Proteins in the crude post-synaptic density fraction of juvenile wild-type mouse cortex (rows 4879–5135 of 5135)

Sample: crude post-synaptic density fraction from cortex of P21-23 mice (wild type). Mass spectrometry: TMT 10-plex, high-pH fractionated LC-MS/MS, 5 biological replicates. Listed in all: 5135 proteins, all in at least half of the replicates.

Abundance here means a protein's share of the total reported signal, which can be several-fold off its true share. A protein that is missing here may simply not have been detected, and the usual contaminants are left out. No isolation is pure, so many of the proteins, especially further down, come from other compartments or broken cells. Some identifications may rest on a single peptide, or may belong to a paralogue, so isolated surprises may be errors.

4879. Dennd6b | 6.3 ppm, annotated in: recycling endosome and cytoplasm
4880. Tent4a | 6.3 ppm, annotated in: cytoplasm and nucleus
4881. Golm2 | 6.3 ppm, annotated in: membrane
4882. Antkmt | 6.3 ppm, annotated in: mitochondrion
4883. Mgat4a | 6.3 ppm, annotated in: Golgi and secreted
4884. Katna1 | 6.2 ppm, annotated in: cytoplasm and midbody
4885. Ephx2 | 6.2 ppm, annotated in: cytoplasm and peroxisome
4886. Fgfr1 | 6.2 ppm, annotated in: cell membrane and nucleus
4887. Nsmce3 | 6.2 ppm, annotated in: cytoplasm and nucleus
4888. Gsdme | 6.2 ppm, annotated in: cell membrane and cytoplasm
4889. Apoo | 6.2 ppm, annotated in: mitochondrion and endoplasmic reticulum
4890. Wdr6 | 6.2 ppm, annotated in: cytoplasm
4891. Asphd1 | 6.2 ppm, annotated in: membrane
4892. Use1 | 6.2 ppm, annotated in: endoplasmic reticulum
4893. Bloc1s1 | 6.2 ppm, annotated in: mitochondrion and cytoplasm
4894. Ahdc1 | 6.2 ppm, annotated in: nucleus and chromosome
4895. Nop2 | 6.2 ppm, annotated in: nucleus and nucleolus
4896. Nfib | 6.2 ppm, annotated in: nucleus
4897. Rcc1 | 6.2 ppm, annotated in: nucleus and chromosome
4898. Slc30a3 | 6.2 ppm, annotated in: cytoplasmic vesicle and secretory vesicle
4899. Dnajc1 | 6.2 ppm, annotated in: endoplasmic reticulum and nucleus
4900. Stmn4 | 6.2 ppm, annotated in: Golgi and cell projection
4901. Maneal | 6.1 ppm, annotated in: Golgi
4902. Entpd2 | 6.1 ppm, annotated in: cell membrane
4903. Adamts4 | 6.1 ppm, annotated in: secreted and extracellular space
4904. Ccdc88c | 6.1 ppm, annotated in: cytoplasm and cell junction
4905. Fbxl15 | 6.1 ppm, annotated in: cytoplasm
4906. Atp9b | 6.1 ppm, annotated in: Golgi
4907. Hectd2 | 6.1 ppm
4908. Ppm1g | 6.1 ppm, annotated in: nucleus and membrane
4909. Wnk2 | 6.1 ppm, annotated in: cytoplasm and cell membrane
4910. Gdpgp1 | 6.1 ppm, annotated in: cytoplasm
4911. Spock1 | 6.1 ppm, annotated in: secreted and extracellular space
4912. Actl6a | 6.1 ppm, annotated in: nucleus
4913. Arl8a | 6.1 ppm, annotated in: late endosome membrane and lysosome
4914. Prkch | 6.1 ppm, annotated in: cytoplasm
4915. Plppr2 | 6.1 ppm, annotated in: membrane
4916. Ptp4a2 | 6.1 ppm, annotated in: cell membrane and early endosome
4917. Ralgapa2 | 6.1 ppm, annotated in: cytoplasm
4918. Tagln | 6 ppm, annotated in: cytoplasm
4919. Thumpd1 | 6 ppm
4920. Dalrd3 | 6 ppm
4921. Ranbp9 | 6 ppm, annotated in: cytoplasm and cell membrane
4922. F8a1 | 6 ppm, annotated in: cytoplasm and nucleus
4923. Dnajc9 | 6 ppm, annotated in: nucleus and cytoplasm
4924. Mrps2 | 6 ppm, annotated in: mitochondrion
4925. Nampt | 6 ppm, annotated in: nucleus and cytoplasm
4926. Abhd14b | 6 ppm, annotated in: cytoplasm and nucleus
4927. Prmt3 | 6 ppm, annotated in: cytoplasm and cytosol
4928. Vamp4 | 6 ppm, annotated in: Golgi
4929. Rpgrip1l | 6 ppm, annotated in: cytoplasm and cytoskeleton
4930. Pkn2 | 6 ppm, annotated in: cytoplasm and nucleus
4931. Tnk2 | 6 ppm, annotated in: cell membrane and nucleus
4932. Kcnc4 | 6 ppm, annotated in: membrane
4933. Rgl2 | 6 ppm
4934. Nes | 6 ppm
4935. Dpy19l3 | 5.9 ppm, annotated in: endoplasmic reticulum
4936. Mt3 | 5.9 ppm
4937. Alk | 5.9 ppm, annotated in: cell membrane
4938. Tsc22d3 | 5.9 ppm, annotated in: cytoplasm and nucleus
4939. Ate1 | 5.9 ppm, annotated in: nucleus and cytoplasm
4940. Znf346 | 5.9 ppm, annotated in: nucleus and nucleolus
4941. Ajap1 | 5.9 ppm, annotated in: basolateral cell membrane and apical cell membrane
4942. Sgpp1 | 5.9 ppm, annotated in: endoplasmic reticulum and cell membrane
4943. Btbd3 | 5.9 ppm, annotated in: cytoplasm and cytosol
4944. Smurf2 | 5.9 ppm, annotated in: nucleus and cytoplasm
4945. Usp11 | 5.9 ppm, annotated in: nucleus and cytoplasm
4946. Arl6 | 5.9 ppm, annotated in: cell projection and cilium membrane
4947. Stk4 | 5.9 ppm, annotated in: cytoplasm and nucleus
4948. Ubr1 | 5.8 ppm, annotated in: cytoplasm and cytosol
4949. Trerf1 | 5.8 ppm, annotated in: nucleus
4950. C2cd3 | 5.8 ppm, annotated in: cytoplasm and cytoskeleton
4951. Ralb | 5.8 ppm, annotated in: cell membrane and midbody
4952. Abca7 | 5.8 ppm, annotated in: cell membrane and Golgi
4953. Rcan1 | 5.8 ppm
4954. Stambpl1 | 5.8 ppm
4955. Ctdnep1 | 5.8 ppm, annotated in: endoplasmic reticulum and nucleus
4956. Myo1e | 5.8 ppm, annotated in: cytoplasm and cell junction
4957. Gosr2 | 5.8 ppm, annotated in: Golgi and endoplasmic reticulum
4958. Urod | 5.8 ppm, annotated in: cytoplasm and cytosol
4959. Abcb10 | 5.8 ppm, annotated in: mitochondrion
4960. Kpna6 | 5.7 ppm, annotated in: cytoplasm
4961. Tmem143 | 5.7 ppm, annotated in: membrane
4962. Tmem263 | 5.7 ppm, annotated in: membrane
4963. Dusp26 | 5.7 ppm, annotated in: cytoplasm and nucleus
4964. Mavs | 5.7 ppm, annotated in: mitochondrion and peroxisome
4965. Usp20 | 5.7 ppm, annotated in: cytoplasm and endoplasmic reticulum
4966. Aass | 5.7 ppm, annotated in: mitochondrion
4967. Kcnj10 | 5.7 ppm, annotated in: membrane and basolateral cell membrane
4968. Smg8 | 5.7 ppm
4969. Tsc22d1 | 5.6 ppm, annotated in: cytoplasm and nucleus
4970. Unkl | 5.6 ppm, annotated in: cytoplasm and nucleus
4971. Itgam | 5.6 ppm, annotated in: cell membrane and membrane raft
4972. Dnmt1 | 5.6 ppm, annotated in: nucleus and cytoplasm
4973. Ess2 | 5.6 ppm, annotated in: nucleus
4974. Adissp | 5.6 ppm, annotated in: secreted
4975. Plxdc2 | 5.6 ppm, annotated in: membrane
4976. Fhip2a | 5.6 ppm
4977. Trim56 | 5.6 ppm, annotated in: cytoplasm
4978. Rpusd4 | 5.6 ppm, annotated in: mitochondrion and nucleus
4979. Igdcc4 | 5.6 ppm, annotated in: cell membrane
4980. Dlc1 | 5.6 ppm, annotated in: cytoplasm and cell junction
4981. Bivm | 5.6 ppm, annotated in: cytoplasm and nucleus
4982. Med1 | 5.5 ppm, annotated in: nucleus
4983. Tafa2 | 5.5 ppm, annotated in: cytoplasm and nucleus
4984. Ptpn13 | 5.5 ppm, annotated in: cytoplasm and cytoskeleton
4985. Axin2 | 5.5 ppm, annotated in: cytoplasm
4986. Sec23b | 5.5 ppm, annotated in: cytoplasmic vesicle and copii-coated vesicle membrane
4987. Hdac3 | 5.5 ppm, annotated in: nucleus and chromosome
4988. Vkorc1 | 5.5 ppm, annotated in: endoplasmic reticulum
4989. Aff4 | 5.5 ppm, annotated in: nucleus and chromosome
4990. Cstf2t | 5.5 ppm, annotated in: nucleus
4991. Ctc1 | 5.5 ppm, annotated in: nucleus and chromosome
4992. Btrc | 5.5 ppm, annotated in: cytoplasm and nucleus
4993. Ptma | 5.5 ppm, annotated in: nucleus
4994. Apoh | 5.5 ppm, annotated in: secreted
4995. Impdh2 | 5.5 ppm, annotated in: cytoplasm and nucleus
4996. Nrdc | 5.5 ppm, annotated in: mitochondrion and cell projection
4997. Xpnpep1 | 5.4 ppm, annotated in: cytoplasm and cytosol
4998. Limk1 | 5.4 ppm, annotated in: cytoplasm and nucleus
4999. Smpd4 | 5.4 ppm, annotated in: endoplasmic reticulum and Golgi
5000. Nrip3 | 5.4 ppm
5001. Ccar1 | 5.4 ppm, annotated in: cytoplasm and perinuclear region
5002. Sod1 | 5.4 ppm, annotated in: cytoplasm and nucleus
5003. Slc25a21 | 5.4 ppm, annotated in: mitochondrion
5004. Vwa5b1 | 5.4 ppm, annotated in: secreted
5005. Dipk1b | 5.4 ppm, annotated in: endoplasmic reticulum
5006. Chd2 | 5.4 ppm, annotated in: nucleus
5007. Nol4l | 5.4 ppm
5008. Gdap2 | 5.4 ppm
5009. Lpcat2 | 5.4 ppm, annotated in: endoplasmic reticulum and Golgi
5010. Dph1 | 5.4 ppm, annotated in: nucleus and cytoplasm
5011. Mex3c | 5.4 ppm, annotated in: nucleus and cytoplasm
5012. Lta4h | 5.3 ppm, annotated in: cytoplasm
5013. Tysnd1 | 5.3 ppm, annotated in: peroxisome
5014. Nutf2 | 5.3 ppm, annotated in: cytoplasm and cytosol
5015. Mylk | 5.3 ppm, annotated in: cytoplasm and cell projection
5016. Tmem126b | 5.3 ppm, annotated in: mitochondrion
5017. Cp | 5.3 ppm, annotated in: secreted
5018. Lpin1 | 5.3 ppm, annotated in: mitochondrion and cytoplasm
5019. Agbl4 | 5.3 ppm, annotated in: cytoplasm and cytosol
5020. Shb | 5.3 ppm, annotated in: cytoplasm and cell membrane
5021. Scfd2 | 5.3 ppm
5022. Whrn | 5.3 ppm, annotated in: cytoplasm and cell projection
5023. Dtx4 | 5.3 ppm, annotated in: cytoplasm
5024. Ebna1bp2 | 5.2 ppm, annotated in: nucleus and nucleolus
5025. Col1a1 | 5.2 ppm, annotated in: secreted and extracellular space
5026. Mov10 | 5.2 ppm, annotated in: cytoplasm and p-body
5027. Ldlr | 5.2 ppm, annotated in: cell membrane and membrane
5028. Ube2j1 | 5.2 ppm, annotated in: endoplasmic reticulum
5029. Synj2 | 5.2 ppm, annotated in: cytoplasm and cell membrane
5030. Fyb1 | 5.2 ppm, annotated in: cytoplasm and nucleus
5031. Rpa1 | 5.2 ppm, annotated in: nucleus and pml body
5032. Nr2c2 | 5.2 ppm, annotated in: nucleus
5033. Vash1 | 5.2 ppm, annotated in: cytoplasm and secreted
5034. Phka2 | 5.2 ppm, annotated in: cell membrane
5035. Rnd3 | 5.2 ppm, annotated in: Golgi
5036. Prep | 5.2 ppm, annotated in: cytoplasm
5037. Sf3b5 | 5.2 ppm, annotated in: nucleus
5038. Aplp1 | 5.1 ppm, annotated in: cell membrane and cytoplasm
5039. Rnf166 | 5.1 ppm, annotated in: cytoplasm
5040. Slc4a7 | 5.1 ppm, annotated in: basolateral cell membrane and apical cell membrane
5041. Tmem167a | 5.1 ppm, annotated in: Golgi
5042. Acbd3 | 5.1 ppm, annotated in: Golgi and mitochondrion
5043. Josd1 | 5.1 ppm, annotated in: cell membrane and cytoplasm
5044. Mrpl48 | 5.1 ppm, annotated in: mitochondrion
5045. Q8R092 Protein C1orf43 homolog | 5.1 ppm, annotated in: membrane and Golgi
5046. Fmnl3 | 5 ppm, annotated in: cytoplasm and cell membrane
5047. Kctd10 | 5 ppm, annotated in: nucleus
5048. Ankrd13d | 5 ppm, annotated in: cell membrane and late endosome
5049. Zfyve16 | 5 ppm, annotated in: cytoplasm and early endosome membrane
5050. Mfsd4a | 5 ppm, annotated in: membrane
5051. Mrpl42 | 5 ppm, annotated in: mitochondrion
5052. Tspan13 | 5 ppm, annotated in: membrane
5053. Adprs | 5 ppm, annotated in: nucleus and cytoplasm
5054. Fndc3a | 5 ppm, annotated in: Golgi
5055. ODAD3 | 5 ppm, annotated in: cytoplasm and cytoskeleton
5056. Pusl1 | 5 ppm
5057. Dynlrb1 | 5 ppm, annotated in: cytoplasm and cytoskeleton
5058. Zc3h13 | 5 ppm, annotated in: nucleus and nucleoplasm
5059. Nup210 | 5 ppm, annotated in: nucleus and nuclear pore complex
5060. Fbxl17 | 4.9 ppm, annotated in: cytoplasm and nucleus
5061. Nudt17 | 4.9 ppm
5062. Adh5 | 4.9 ppm, annotated in: cytoplasm
5063. Nrbp1 | 4.9 ppm, annotated in: cytoplasm and cell cortex
5064. Babam1 | 4.9 ppm, annotated in: cytoplasm and nucleus
5065. Camk2n2 | 4.9 ppm, annotated in: nucleus and cytoplasm
5066. Map2k5 | 4.9 ppm, annotated in: cytoplasm
5067. Gopc | 4.8 ppm, annotated in: cytoplasm and Golgi
5068. Igfbp6 | 4.8 ppm, annotated in: secreted
5069. Golga1 | 4.8 ppm, annotated in: Golgi and cytoplasmic vesicle
5070. Armcx5 | 4.8 ppm
5071. Als2 | 4.8 ppm
5072. Orai2 | 4.8 ppm, annotated in: cell membrane
5073. Dpp8 | 4.7 ppm, annotated in: cytoplasm
5074. Nfic | 4.7 ppm, annotated in: nucleus
5075. Ncoa7 | 4.7 ppm, annotated in: nucleus
5076. Tns2 | 4.7 ppm, annotated in: cell junction and focal adhesion
5077. Tank | 4.7 ppm, annotated in: cytoplasm
5078. Lman2l | 4.7 ppm, annotated in: endoplasmic reticulum and Golgi
5079. Bod1l | 4.7 ppm, annotated in: chromosome
5080. Uba6 | 4.7 ppm
5081. Capza1 | 4.7 ppm, annotated in: cytoplasm and cytoskeleton
5082. Nelfb | 4.7 ppm, annotated in: nucleus
5083. Ift88 | 4.7 ppm, annotated in: cytoplasm and cytoskeleton
5084. Cog7 | 4.6 ppm, annotated in: Golgi
5085. Immp2l | 4.6 ppm, annotated in: mitochondrion
5086. Dglucy | 4.6 ppm, annotated in: mitochondrion
5087. Rngtt | 4.6 ppm, annotated in: nucleus
5088. Ptcd1 | 4.6 ppm, annotated in: mitochondrion
5089. Nup155 | 4.6 ppm, annotated in: nucleus and nuclear pore complex
5090. Tom1 | 4.6 ppm, annotated in: cytoplasm and endosome membrane
5091. Hcfc2 | 4.5 ppm, annotated in: cytoplasm and nucleus
5092. Trim25 | 4.5 ppm, annotated in: cytoplasm and stress granule
5093. Siah1a | 4.5 ppm, annotated in: cytoplasm and nucleus
5094. Emc3 | 4.5 ppm, annotated in: endoplasmic reticulum
5095. Eif3k | 4.5 ppm, annotated in: nucleus and cytoplasm
5096. Srsf9 | 4.5 ppm, annotated in: nucleus
5097. Borcs7 | 4.5 ppm, annotated in: lysosome
5098. Ap4e1 | 4.5 ppm, annotated in: Golgi
5099. Prmt1 | 4.4 ppm, annotated in: nucleus and nucleoplasm
5100. Nup160 | 4.4 ppm, annotated in: nucleus and nuclear pore complex
5101. Matn2 | 4.4 ppm, annotated in: secreted
5102. Gna12 | 4.4 ppm, annotated in: cell membrane and lateral cell membrane
5103. Zdhhc9 | 4.4 ppm, annotated in: endoplasmic reticulum and Golgi
5104. Psmb2 | 4.4 ppm, annotated in: cytoplasm and nucleus
5105. Naa50 | 4.4 ppm, annotated in: cytoplasm and nucleus
5106. Glyctk | 4.4 ppm, annotated in: cytoplasm
5107. Gmpr | 4.4 ppm
5108. Cep164 | 4.3 ppm, annotated in: cytoplasm and cytoskeleton
5109. Pgls | 4.3 ppm, annotated in: cytoplasm
5110. Aven | 4.3 ppm, annotated in: endomembrane system
5111. Pald1 | 4.3 ppm, annotated in: cytoplasm and cytosol
5112. Nup35 | 4.3 ppm, annotated in: nucleus and nuclear pore complex
5113. Lrrc1 | 4.3 ppm, annotated in: cytoplasm and membrane
5114. Hspg2 | 4.3 ppm, annotated in: secreted and extracellular space
5115. Uba5 | 4.3 ppm, annotated in: cytoplasm and nucleus
5116. Sox5 | 4.2 ppm, annotated in: nucleus
5117. Rilpl1 | 4.2 ppm, annotated in: cytoplasm and cytosol
5118. Uros | 4.2 ppm, annotated in: cytoplasm and cytosol
5119. Epb41l4a | 4.2 ppm, annotated in: cytoplasm and cytoskeleton
5120. Wipf1 | 4.2 ppm, annotated in: cytoplasmic vesicle and cytoplasm
5121. Rab28 | 4.2 ppm, annotated in: cell membrane and cytoplasm
5122. Med29 | 4.2 ppm, annotated in: nucleus
5123. Tp53bp1 | 4.1 ppm, annotated in: nucleus and chromosome
5124. Fntb | 4.1 ppm
5125. Mat2b | 4.1 ppm
5126. Faap100 | 4.1 ppm, annotated in: nucleus
5127. Rbbp5 | 4 ppm, annotated in: nucleus
5128. Klc4 | 4 ppm, annotated in: cytoplasm and cytoskeleton
5129. Gatad2a | 3.8 ppm, annotated in: nucleus and chromosome
5130. Hpcal1 | 3.6 ppm, annotated in: membrane
5131. Ppp1r10 | 3.4 ppm, annotated in: nucleus and chromosome
5132. Thoc7 | 3.3 ppm, annotated in: cytoplasm and nucleus
5133. Mtpn | 2.7 ppm, annotated in: cytoplasm and nucleus
5134. P22752 | 2.6 ppm
5135. Thoc1 | 2.5 ppm, annotated in: nucleus and nucleoplasm